**Canis lupus HSD17B4 Hydroxysteroid 17-beta dehydrogenase 4**

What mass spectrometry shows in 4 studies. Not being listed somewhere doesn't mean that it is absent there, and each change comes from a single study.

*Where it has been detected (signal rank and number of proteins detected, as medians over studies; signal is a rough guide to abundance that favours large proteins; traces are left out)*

  mammary tumor [#420 of 2000 (1 study)]
  SI-6 cells (Canis lupus familiaris with Influenza A virus) [#690 of 1300 (1 study)]
  endothelial colony-forming cells [#1600 of 7200 (1 study)]
  MDCK cells (Canis lupus familiaris with Influenza A virus) [#770 of 1300 (1 study)]

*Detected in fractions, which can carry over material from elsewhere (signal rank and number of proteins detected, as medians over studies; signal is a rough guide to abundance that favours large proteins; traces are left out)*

  ileum, mucus [#760 of 3100 (1 study)]
  jejunum, mucus [#910 of 3500 (1 study)]
  duodenum, mucus [#890 of 3300 (1 study)]
  proximal colon, mucus [#890 of 3200 (1 study)]